Title: Blood plasma proteome of healthy, non-anxious pet dogs

Venous blood was drawn into EDTA tubes from pet dogs that a board-certified veterinary behaviourist judged free of any anxiety disorder. The plasma was digested with trypsin and analysed by label-free mass spectrometry. These dogs served as the healthy comparison group in a study of canine anxiety disorders.

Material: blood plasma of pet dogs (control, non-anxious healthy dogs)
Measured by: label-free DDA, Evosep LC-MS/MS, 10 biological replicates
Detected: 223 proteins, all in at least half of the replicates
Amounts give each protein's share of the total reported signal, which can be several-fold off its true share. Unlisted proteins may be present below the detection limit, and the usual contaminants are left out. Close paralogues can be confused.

ALB (Albumin): 44%; APOA1 (Apolipoprotein A-I): 14%; LOC477072 (Serotransferrin): 7.5%; C3 (Complement C3): 4.4%; A0A8I3NT93 (Ig-like domain-containing protein): 2.3%; A0A8I3P6S7 (Ig-like domain-containing protein): 1.8%; LOC611458 (Pregnancy zone protein-like): 1.7%; A0A8I3P2N6 (Ig-like domain-containing protein): 1.5%; HBB (Hemoglobin subunit beta): 1.2%; FN1 (Fibronectin): 1.1%; AHSG (Alpha-2-HS-glycoprotein): 1%; LOC481722 (C4a anaphylatoxin): 0.96%; GC (Vitamin D-binding protein): 0.84%; A2M (Alpha-2-macroglobulin): 0.78%; A1BG (Alpha-1-B glycoprotein): 0.7%; PLG (Plasminogen): 0.64%; HBA (Hemoglobin subunit alpha): 0.62%; SERPINA1 (Alpha 1 antitrypsin): 0.6%; APOA4 (Apolipoprotein A-IV): 0.55%; KNG1 (Kininogen 1): 0.49%; LOC100855476 (Sushi domain-containing protein): 0.49%; FETUB (Fetuin B): 0.48%; CFH (Uncharacterized protein): 0.46%; A0A8I3PB96 (Ig-like domain-containing protein): 0.39%; IGHM (Immunoglobulin heavy constant mu): 0.39%; APOH (Beta-2-glycoprotein 1): 0.37%.
A0A8I3P4X4 (Ig-like domain-containing protein): 0.33%; HRG (Histidine rich glycoprotein): 0.33%; CFB (Complement factor B): 0.32%; A0A8I3RZS1 (Ig-like domain-containing protein): 0.31%; SERPINC1 (Antithrombin-III): 0.3%; A0A8I3P3K1 (Ig-like domain-containing protein): 0.27%; APOC1 (Apolipoprotein C-I): 0.27%; F2 (Prothrombin): 0.26%; APOA2 (Apolipoprotein A-II): 0.25%; GSN (Gelsolin): 0.24%; CLU (Clusterin): 0.24%; ITIH2 (Inter-alpha-trypsin inhibitor heavy chain 2): 0.23%; C5 (Complement C5): 0.23%; CD5L (Apoptosis inhibitor of macrophage): 0.23%; ITIH1 (Uncharacterized protein): 0.23%; LOC100685620 (Alpha-1-acid glycoprotein): 0.22%; A0A8I3RZV0 (Ig-like domain-containing protein): 0.17%; CP (Ceruloplasmin): 0.15%; AFM (Afamin): 0.15%; A0A8I3PVB5 (Ig-like domain-containing protein): 0.14%; A0A8I3RX63 (Ig-like domain-containing protein): 0.14%; APOC3 (Apolipoprotein C-III): 0.14%; CFI (Uncharacterized protein): 0.14%; SERPINF2 (Serpin family F member 2): 0.13%; ITIH4 (Inter-alpha-trypsin inhibitor heavy chain 4): 0.12%; RBP4 (Plasma retinol-binding protein): 0.12%.
A0A8I3P1N5 (Ig-like domain-containing protein): 0.12%; A0A8I3NRC4 (Ig-like domain-containing protein): 0.12%; SERPING1 (Serpin family G member 1): 0.12%; APOB (Apolipoprotein B): 0.093%; PROS1 (Vitamin K-dependent protein S): 0.091%; JCHAIN (Joining chain of multimeric IgA and IgM): 0.088%; APOE (Apolipoprotein E): 0.086%; C7 (Complement C7): 0.084%; AGT (Angiotensinogen): 0.083%; GPLD1 (Phosphatidylinositol-glycan-specific phospholipase D): 0.076%; PON1 (Paraoxonase): 0.074%; SERPIND1 (Serpin family D member 1): 0.073%; A0A8I3PHA1 (Ig-like domain-containing protein): 0.068%; LRG1 (Leucine rich alpha-2-glycoprotein 1): 0.064%; SERPINA3 (Serpin family A member 3): 0.061%; A0A8I3S5D2 (Ig-like domain-containing protein): 0.052%; APOD (Apolipoprotein D): 0.052%; HBQ1 (Hemoglobin subunit alpha1): 0.051%; TFRC (Transferrin receptor protein 1): 0.049%; AMBP (Protein AMBP): 0.049%; LOC484960 (Uncharacterized protein): 0.047%; FGA (Fibrinogen alpha chain): 0.041%; C1S (Complement C1s): 0.041%; C2 (Complement C2): 0.041%; A0A8I3Q620 (Ig-like domain-containing protein): 0.039%; VTN (SMB domain-containing protein): 0.038%.
CLEC3B (C-type lectin domain family 3 member B): 0.038%; A0A8I3NNP1 (Ig-like domain-containing protein): 0.038%; C1R (Complement subcomponent C1r): 0.036%; MBL1 (C-type lectin domain-containing protein): 0.036%; CPN2 (Uncharacterized protein): 0.036%; P01785 (Ig heavy chain V region MOO): 0.035%; SERPINF1 (Serpin family F member 1): 0.033%; AZGP1 (Alpha-2-glycoprotein 1, zinc-binding): 0.033%; APOC2 (Apolipoprotein C-II): 0.032%; A0A8I3NH82 (Ig-like domain-containing protein): 0.03%; C9 (Complement component C9): 0.029%; ADIPOQ (Adiponectin, C1Q and collagen domain containing): 0.026%; MGAM (Maltase-glucoamylase): 0.024%; A0A8I3PRL9 (Ig-like domain-containing protein): 0.024%; FGG (Fibrinogen gamma chain): 0.024%; HABP2 (Hyaluronan binding protein 2): 0.023%; APOM (Apolipoprotein M): 0.022%; C6 (Complement component C6): 0.021%; A0A8I3QQR0 (Ig-like domain-containing protein): 0.021%; F10 (Coagulation factor X): 0.02%; CPN1 (Carboxypeptidase N subunit 1): 0.02%; C1QC (Complement C1q C chain): 0.019%; A0A8I3NMC5 (Ig-like domain-containing protein): 0.019%; FCN2 (Fibrinogen C-terminal domain-containing protein): 0.019%; C8A (Complement C8 alpha chain): 0.018%; A0A8I3NFM7 (Amine oxidase): 0.018%.
A0A8I3P941 (Ig-like domain-containing protein): 0.018%; A0A8I3SCG6 (Ig-like domain-containing protein): 0.018%; C8B (Complement component C8 beta chain): 0.017%; ITIH3 (Inter-alpha-trypsin inhibitor heavy chain 3): 0.017%; IGFALS (Insulin like growth factor binding protein acid labile subunit): 0.017%; F13B (Coagulation factor XIII B chain): 0.017%; SHBG (Sex hormone binding globulin): 0.016%; CPB2 (Carboxypeptidase B2): 0.016%; B2M (Beta-2-microglobulin): 0.016%; KLKB1 (Kallikrein B1): 0.015%; TTR (Transthyretin): 0.015%; C1QB (Complement C1q B chain): 0.013%; C4BPB (Complement component 4 binding protein beta): 0.012%; A0A8I3PVD6 (Ig-like domain-containing protein): 0.012%; ECM1 (Extracellular matrix protein 1): 0.012%; THBS1 (Thrombospondin 1): 0.012%; QSOX1 (Sulfhydryl oxidase): 0.011%; F5 (Coagulation factor V): 0.011%; SERPINA4 (Serpin family A member 4): 0.01%; A0A8I3S7E3 (Ig-like domain-containing protein): 0.01%; A0A8I3PYZ4 (Ig-like domain-containing protein): 0.01%; F12 (Coagulation factor XII): 0.0097%; SERPINA5 (Serpin family A member 5): 0.0094%; SERPINA6 (Serpin family A member 6): 0.0089%; CA2 (Carbonic anhydrase): 0.0088%; C8G (Complement C8 gamma chain): 0.0083%.
PEPD (Peptidase D): 0.0082%; CFP (Complement factor properdin): 0.008%; F13A1 (Coagulation factor XIII A chain): 0.0078%; HGFAC (Hepatocyte growth factor activator): 0.0078%; A0A8I3P2V1 (Ig-like domain-containing protein): 0.0071%; PPBP (Pro-platelet basic protein (chemokine (C-X-C motif) ligand 7)): 0.0065%; A0A8I3P3T7 (Ig-like domain-containing protein): 0.0064%; A0A5F4CE30 (Ig-like domain-containing protein): 0.0061%; A0A8I3Q4H6 (Ig-like domain-containing protein): 0.0059%; A0A8I3NCC9 (Ig-like domain-containing protein): 0.0054%; ATRN (Attractin): 0.0052%; GTF3C5 (Carboxylic ester hydrolase): 0.0051%; ACTB (Actin, cytoplasmic 1): 0.0051%; CHGA (Uncharacterized protein): 0.005%; LUM (Lumican): 0.0049%; LOC612180 (Ig-like domain-containing protein): 0.0048%; A0A8I3PGC2 (IGv domain-containing protein): 0.0048%, found in 9 of 10; A0A8I3S7A0 (Ig-like domain-containing protein): 0.0047%; SELENOP (Selenoprotein P): 0.0047%; BTD (Biotinidase): 0.0046%; A0A8I3S1U9 (Sushi domain-containing protein): 0.0046%, found in 7 of 10; PIGR (Polymeric immunoglobulin receptor): 0.0046%; CCL14 (C-C motif chemokine): 0.0045%; A0A8I3PLH8 (Ig-like domain-containing protein): 0.0045%; PROC (Vitamin K-dependent protein C): 0.0044%; LOC119868806 (Ig-like domain-containing protein): 0.0043%, found in 9 of 10.
F9 (Coagulation factor IX): 0.0041%; A0A8I3Q1P0 (Ig-like domain-containing protein): 0.0036%; CD44 (CD44 antigen): 0.0034%; CFD (Complement factor D): 0.0033%; A0A8I3P6V2 (Ig-like domain-containing protein): 0.0031%; LOC482194 (Albumin): 0.0029%; LCAT (Solute carrier family 12 member 4): 0.0029%; A0A8I3P2M2 (Ig-like domain-containing protein): 0.0028%; LOC490399 (Fc receptor like 2): 0.0028%; MFAP4 (Microfibril associated protein 4): 0.0027%; IGFBP3 (Insulin-like growth factor-binding protein 3): 0.0025%, found in 9 of 10; AOC3 (Amine oxidase): 0.0025%; TIMP1 (Metalloproteinase inhibitor 1): 0.0023%; VWF (von Willebrand factor): 0.0022%; A0A8I3NC81 (Ig-like domain-containing protein): 0.0021%; A0A8I3PWU2 (Ig-like domain-containing protein): 0.0021%; PLTP (Phospholipid transfer protein): 0.0021%; A0A5F4BYG2 (Uncharacterized protein): 0.002%; 607076 (Monocyte differentiation antigen CD14): 0.0019%; IL1RAP (Interleukin 1 receptor accessory protein): 0.0019%; GP1BA (Platelet glycoprotein Ib alpha chain): 0.0018%; A0A8I3NC47 (Ig-like domain-containing protein): 0.0018%, found in 8 of 10; A0A8I3S0G9 (Ig-like domain-containing protein): 0.0018%, found in 8 of 10; A0A8I3QLC2 (Ig-like domain-containing protein): 0.0017%; MASP1 (MBL associated serine protease 1): 0.0016%; LOC119879923 (Alpha-amylase): 0.0016%.
THBS4 (Thrombospondin 4): 0.0015%; FBLN1 (Fibulin-1): 0.0014%; LOC489647 (Cadherin domain-containing protein): 0.0013%, found in 9 of 10; A0A8I3PU20 (Ig-like domain-containing protein): 0.0012%, found in 9 of 10; SERPINA7 (Serpin family A member 7): 0.0012%; CTSZ (Cathepsin X): 0.0012%, found in 9 of 10; IGF2 (Insulin-like growth factor II): 0.0012%, found in 9 of 10; LOC485869 (Lipopolysaccharide-binding protein): 0.0012%; LOC102152706 (Thymosin beta): 0.0012%; EFEMP1 (EGF containing fibulin extracellular matrix protein 1): 0.0012%; IGFBP2 (Insulin-like growth factor-binding protein 2): 0.0011%; CA1 (Carbonic anhydrase): 0.0011%, found in 9 of 10; A0A8I3SAS7 (Ig-like domain-containing protein): 0.0011%, found in 9 of 10; A0A8I3PV91 (Ig-like domain-containing protein): 0.0011%, found in 9 of 10; SPP2 (Secreted phosphoprotein 24): 0.001%; CCL16 (C-C motif chemokine): 0.001%; A0A8I3S747 (Ig-like domain-containing protein): 0.00093%, found in 7 of 10; APOC4 (Apolipoprotein C-IV): 0.00092%; A0A8I3PJU2 (Ig-like domain-containing protein): 0.00087%; A0A8I3S0Q0 (Ig-like domain-containing protein): 0.00082%, found in 9 of 10; PDGFRB (Platelet-derived growth factor receptor beta): 0.00082%; C1QA (Complement C1q subcomponent subunit A): 0.00078%, found in 7 of 10; TREM2 (IG domain-containing protein): 0.00076%, found in 8 of 10; FGB (Fibrinogen beta chain): 0.0007%; PSMA7 (Proteasome subunit alpha type): 0.0007%; PRDX2 (Peroxiredoxin 2): 0.00065%, found in 9 of 10.
PGLYRP2 (Peptidoglycan recognition protein 2): 0.00062%, found in 9 of 10; BLVRB (Biliverdin reductase B): 0.00061%, found in 9 of 10; BST1 (ADP-ribosyl cyclase/cyclic ADP-ribose hydrolase): 0.00058%; A0A8I3S0K3 (Ig-like domain-containing protein): 0.00056%, found in 9 of 10; ACTA1 (Uncharacterized protein): 0.00055%; A0A8I3QYK1 (Ig-like domain-containing protein): 0.00054%, found in 7 of 10; A0A8I3PUH1 (Ig-like domain-containing protein): 0.00048%, found in 9 of 10; A0A8I3PXS9 (Ig-like domain-containing protein): 0.00041%; A0A8I3PTN6 (Ig-like domain-containing protein): 0.00035%, found in 6 of 10; TGFBI (Transforming growth factor-beta-induced protein ig-h3): 0.00035%; A0A8I3QFR5 (Ig-like domain-containing protein): 0.00033%, found in 5 of 10; GOLM1 (Golgi membrane protein 1): 0.0003%, found in 8 of 10; LOC480784 (GLOBIN domain-containing protein): 0.00029%, found in 7 of 10; POSTN (Periostin): 0.00024%, found in 9 of 10; LTF (Lactotransferrin): 0.00016%, found in 7 of 10.

As expected for plasma, albumin leads the list, followed by apolipoprotein A-I, serotransferrin and complement C3, with coagulation factors, protease inhibitors and other apolipoproteins further down. Many immunoglobulins appear only as generic 'Ig-like domain-containing protein' entries because the dog proteome is sparsely annotated. Haemoglobin subunits are detected, which usually reflects some red cell lysis during blood collection.